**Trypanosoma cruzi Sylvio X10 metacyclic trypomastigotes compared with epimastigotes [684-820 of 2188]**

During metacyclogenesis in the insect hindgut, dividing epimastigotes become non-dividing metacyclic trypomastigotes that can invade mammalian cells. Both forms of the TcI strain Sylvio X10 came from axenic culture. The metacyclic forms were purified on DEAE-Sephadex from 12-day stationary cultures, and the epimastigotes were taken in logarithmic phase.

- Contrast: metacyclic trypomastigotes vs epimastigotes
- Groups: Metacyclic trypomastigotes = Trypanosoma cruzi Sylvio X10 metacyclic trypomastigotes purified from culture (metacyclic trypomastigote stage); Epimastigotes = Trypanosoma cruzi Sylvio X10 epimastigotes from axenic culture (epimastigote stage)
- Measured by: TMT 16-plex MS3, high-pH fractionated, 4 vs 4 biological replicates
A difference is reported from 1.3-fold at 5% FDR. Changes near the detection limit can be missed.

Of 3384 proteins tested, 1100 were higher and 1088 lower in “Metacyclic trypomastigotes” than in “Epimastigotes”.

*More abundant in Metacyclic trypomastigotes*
- C4B63_63g88 – Rib72 protein-like protein [2.7-fold, q=0.0002]
- TCDM_08783 – Phosphatidylinositol 4-phosphate 5-kinase [2.7-fold, q=7e-05]
- C4B63_19g22 – WW domain-containing protein [2.7-fold, q=0.004]
- Tc00.1047053511737.50 – Leucine-rich repeat protein (LRRP) [2.7-fold, q=0.002]
- C4B63_221g25 – Putative actin interacting protein-like protein [2.7-fold, q=0.0007]
- C4B63_7g254 – Nucleoside diphosphate kinase 3 [2.7-fold, q=0.0001]
- C4B63_13g297 – Putative Axonemal inner arm dynein light chain [2.7-fold, q=4e-05]
- C4B63_17g216 – Putative DnaJ [2.7-fold, q=0.0002]
- C3747_107g50 – Putative retrotransposon hot spot (RHS) protein [2.7-fold, q=0.0001]
- TCDM_02459 – IC97/Casc1 N-terminal domain-containing protein [2.7-fold, q=2e-05]
- C3747_58g59c – Putative RNA-binding protein [2.7-fold, q=0.0002]
- TCDM_08466 – cytochrome-b5 reductase [2.7-fold, q=7e-05]
- TCDM_03134 – EF-hand domain-containing protein [2.7-fold, q=3e-05]
- C4B63_18g284 – Translin-associated factor X-interacting protein 1 N-terminal domain-containing protein [2.7-fold, q=0.0001]
- Tc00.1047053503669.20 – Uncharacterized protein [2.7-fold, q=0.0009]
- Tc00.1047053503865.60 – Uncharacterized protein [2.6-fold, q=0.003]
- TCDM_08279 – Acid phosphatase [2.6-fold, q=0.0005]
- C4B63_207g12 – Leucine-rich repeat protein (LRRP) [2.6-fold, q=0.0006]
- TCDM_08833 – ODAD1 central coiled coil region domain-containing protein [2.6-fold, q=0.0002]
- TCDM_02041 – WD repeat-containing protein 19 [2.6-fold, q=2e-05]
- C4B63_122g17 – Non-specific serine/threonine protein kinase [2.6-fold, q=0.0001]
- ECC02_004710 – PH domain-containing protein [2.6-fold, q=0.01]
- TCDM_03024 – Flagellar radial spoke protein [2.6-fold, q=9e-05]
- C4B63_218g30 – Uncharacterized protein [2.6-fold, q=0.0001]
- TCDM_05593 – DUF4833 domain-containing protein [2.6-fold, q=0.0004]
- C4B63_4g422 – Kinesin-like protein [2.6-fold, q=2e-05]
- Tc00.1047053509209.10 – Protein RER1 [2.6-fold, q=0.0009]
- C4B63_90g46 – Putative cysteine synthase [2.6-fold, q=3e-05]
- Tc00.1047053506637.30 – Uncharacterized protein [2.6-fold, q=0.006]
- TCDM_14247 – Ankyrin repeat protein [2.6-fold, q=0.0002]
- TCDM_01279 – Dynein heavy chain [2.6-fold, q=7e-05]
- C4B63_201g21 – Putative retrotransposon hot spot (RHS) protein [2.6-fold, q=5e-05]
- C4B63_38g75 – Uncharacterized protein [2.6-fold, q=0.0002]
- TCDM_03159 – Growth arrest-specific protein 8 domain-containing protein [2.6-fold, q=7e-05]
- TCDM_13772 – Uncharacterized protein [2.6-fold, q=0.0003]
- C3747_103g120 – Flagellum attachment zone protein 14 [2.6-fold, q=0.0001]
- C3747_220g69 – Uncharacterized protein [2.6-fold, q=0.0001]
- TCDM_02478 – Uncharacterized protein [2.6-fold, q=0.0001]
- C4B63_55g179 – Flagellar Member 3 [2.6-fold, q=2e-05]
- C4B63_52g168 – Uncharacterized protein [2.6-fold, q=8e-05]
- C4B63_7g258 – Right handed beta helix domain-containing protein [2.6-fold, q=2e-05]
- TCDM_07645 – EF-hand domain-containing family member C2 [2.6-fold, q=7e-05]
- C4B63_248g14 – Glucose-6-phosphate isomerase [2.6-fold, q=4e-05]
- Tc00.1047053506977.60 – MICOS complex subunit MIC10 [2.6-fold, q=0.0005]
- C4B63_40g31 – Putative actin-like protein [2.6-fold, q=0.0005]
- C3747_155g13 – Putative aldehyde dehydrogenase [2.6-fold, q=3e-05]
- C4B63_54g50 – Uncharacterized protein [2.6-fold, q=0.0007]
- C4B63_175g20 – Putative dynein heavy chain [2.5-fold, q=4e-05]
- C4B63_22g163 – Putative calpain cysteine peptidase [2.5-fold, q=5e-05]
- Tc00.1047053510187.250 – Dynein light chain [2.5-fold, q=0.002]
- Tc00.1047053506649.50 – Cytochrome c oxidase assembly factor, putative [2.5-fold, q=0.0001]
- C4B63_40g94 – Basal body component [2.5-fold, q=0.0002]
- MOQ_004308 – BRCT domain-containing protein [2.5-fold, q=0.0008]
- ECC02_003199 – Uncharacterized protein [2.5-fold, q=0.001]
- C4B63_37g419 – Putative retrotransposon hot spot (RHS) protein [2.5-fold, q=0.005]
- TCDM_09240 – Uncharacterized protein [2.5-fold, q=0.0003]
- C4B63_46g86 – DUF155 domain-containing protein [2.5-fold, q=0.0002]
- C3747_49g168 – non-specific serine/threonine protein kinase [2.5-fold, q=4e-05]
- TCDM_06936 – Protein kinase [2.5-fold, q=0.001]
- TCDM_08680 – Trichohyalin-plectin-homology domain-containing protein [2.5-fold, q=8e-05]
- C4B63_284g5 – Putative antigenic protein [2.5-fold, q=2e-05]
- C3747_14g97 – Uncharacterized protein [2.5-fold, q=0.0005]
- C4B63_7g353 – Uncharacterized protein [2.5-fold, q=0.0002]
- C4B63_133g50 – Flagellar Member 3 [2.5-fold, q=9e-05]
- TCDM_09440 – Poly(A) export protein [2.5-fold, q=4e-05]
- Tc00.1047053509245.10 – Uncharacterized protein [2.5-fold, q=0.0008]
- TCDM_07270 – Leucine-rich repeat protein [2.5-fold, q=0.0001]
- C3747_435g2 – Uncharacterized protein [2.5-fold, q=0.0003]
- C4B63_19g141 – Electron transfer flavoprotein subunit beta [2.5-fold, q=7e-05]

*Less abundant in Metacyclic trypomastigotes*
- C4B63_86g2 – J domain-containing protein [2.5-fold, q=0.0001]
- Tc00.1047053511807.60 – Uncharacterized protein [2.5-fold, q=0.0001]
- Tc00.1047053507897.20 – Squalene synthase [2.5-fold, q=0.0005]
- C4B63_22g55 – RWD domain-containing protein [2.5-fold, q=8e-05]
- TCDM_08533 – Present in the outer mitochondrial membrane proteome 22 [2.5-fold, q=0.002]
- CPSF30 – Cleavage polyadenylation specificity factor CPSF30 [2.5-fold, q=0.0004]
- Tc00.1047053510355.269 – Cytochrome b5, putative [2.5-fold, q=0.0003]
- C4B63_2g311 – Uncharacterized protein [2.5-fold, q=7e-05]
- TCDM_03061 – COX assembly mitochondrial protein [2.5-fold, q=0.002]
- C4B63_112g23 – Putative pantothenate kinase subunit [2.5-fold, q=8e-06]
- C4B63_70g572c – Putative cytochrome b5 [2.5-fold, q=0.002]
- TCDM_09858 – Mitogen-activated protein kinase [2.5-fold, q=0.0001]
- TCDM_02452 – ER membrane protein complex subunit 1 [2.5-fold, q=6e-05]
- TCDM_04050 – Deoxyhypusine synthase [2.4-fold, q=0.0003]
- C4B63_101g10 – Methyltransferase [2.4-fold, q=0.0001]
- TCDM_06036 – Glycerate kinase [2.4-fold, q=0.02]
- TCDM_14375 – 40S ribosomal protein S25 [2.4-fold, q=0.001]
- Tc00.1047053507517.50 – Uncharacterized protein [2.4-fold, q=0.002]
- TCDM_01271 – RRM domain-containing protein [2.4-fold, q=0.0002]
- C4B63_75g59 – 40S ribosomal protein S6 [2.4-fold, q=0.002]
- C4B63_10g453 – Putative ABC transporter [2.4-fold, q=0.0002]
- TCDM_00039 – Uncharacterized protein [2.4-fold, q=0.0006]
- C4B63_151g48 – Putative retrotransposon hot spot (RHS) protein [2.4-fold, q=3e-05]
- C4B63_52g35 – RNA uridylyltransferase [2.4-fold, q=0.0001]
- TCDM_05191 – Thioredoxin domain-containing protein [2.4-fold, q=5e-05]
- C4B63_39g340 – Putative replication factor C, subunit 4 [2.4-fold, q=0.002]
- C3747_43g94 – mRNA (guanine-N(7))-methyltransferase [2.4-fold, q=3e-05]
- C3747_488g5 – Uncharacterized protein [2.4-fold, q=0.001]
- C3747_51g242 – Uncharacterized protein [2.4-fold, q=0.005]
- C3747_33g1455c – Uncharacterized protein [2.4-fold, q=0.0002]
- C4B63_39g324 – Aminomethyltransferase [2.4-fold, q=0.0002]
- C4B63_28g80 – Putative DnaJ chaperone protein [2.4-fold, q=0.0003]
- C3747_2g629 – Uncharacterized protein [2.4-fold, q=8e-05]
- C4B63_35g179 – Protein tyrosine phosphatase PRL-1 [2.4-fold, q=8e-05]
- C4B63_20g41 – RNA helicase [2.4-fold, q=7e-05]
- C4B63_12g206 – START domain-containing protein [2.4-fold, q=0.0005]
- C4B63_304g13 – Putative nucleosome assembly protein [2.4-fold, q=0.0001]
- C3747_55g120 – E2 ubiquitin-conjugating enzyme [2.4-fold, q=7e-05]
- C4B63_331g5 – Hexosyltransferase [2.4-fold, q=0.0005]
- Tc00.1047053504105.20 – Eukaryotic translation initiation factor 5, putative [2.4-fold, q=0.0001]
- TCDM_14278 – 40S ribosomal protein S16 [2.4-fold, q=0.0003]
- TCDM_14244 – Poly-zinc finger protein 2 [2.4-fold, q=0.0003]
- C3747_203g65 – Putative trans-sialidase, Group VI [2.4-fold, q=0.004]
- C3747_140g34 – Uncharacterized protein [2.4-fold, q=2e-05]
- Tc00.1047053508041.60 – Eukaryotic peptide chain release factor GTP-binding subunit [2.4-fold, q=0.0001]
- TCDM_01274 – Nicalin [2.4-fold, q=0.0001]
- TCDM_06905 – tRNA (guanine(26)-N(2))-dimethyltransferase [2.4-fold, q=0.0008]
- C4B63_19g28 – EXPERA domain-containing protein [2.4-fold, q=0.002]
- C4B63_48g160 – Putative mitochondrial RNA binding complex 1 subunit [2.4-fold, q=0.0004]
- TCDM_02834 – hydroxyacylglutathione hydrolase [2.3-fold, q=0.0007]
- C4B63_160g6 – Putative poly(A)-specific ribonuclease PARN [2.3-fold, q=0.0008]
- Tc00.1047053507049.100 – Mitochondrial RNA binding protein [2.3-fold, q=0.001]
- C4B63_58g50 – DNA topoisomerase [2.3-fold, q=0.0002]
- C4B63_12g318 – BSD domain-containing protein [2.3-fold, q=0.0009]
- ECC02_013473 – Histidine kinase DNA gyrase B HSP90 like ATPase [2.3-fold, q=0.0009]
- C3747_45g253 – Uncharacterized protein [2.3-fold, q=0.0001]
- P26643 – Large ribosomal subunit protein P1 [2.3-fold, q=0.0002]
- ATOM69 – ATOM69 protein [2.3-fold, q=0.0005]
- C4B63_104g57 – Hexosyltransferase [2.3-fold, q=0.002]
- C3747_104g77 – Putative small glutamine-rich tetratricopeptide repeat protein [2.3-fold, q=0.0004]
- C4B63_240g5 – Putative trans-sialidase, Group II [2.3-fold, q=0.008]
- Tc00.1047053507129.10 – Actin 2, putative [2.3-fold, q=0.0008]
- C4B63_48g132 – Putative universal minicircle sequence binding protein [2.3-fold, q=0.0001]
- C4B63_193g13 – Nodulin-like domain-containing protein [2.3-fold, q=0.01]
- C3747_13g183 – Nodulin-like domain-containing protein [2.3-fold, q=0.0005]
- Tc00.1047053508257.204 – Cytochrome c oxidase assembly protein PET191 [2.3-fold, q=7e-05]
- Tc00.1047053510741.180 – Probable eukaryotic initiation factor 4A [2.3-fold, q=3e-05]
- TCDM_02558 – Cytoskeleton associated protein [2.3-fold, q=0.001]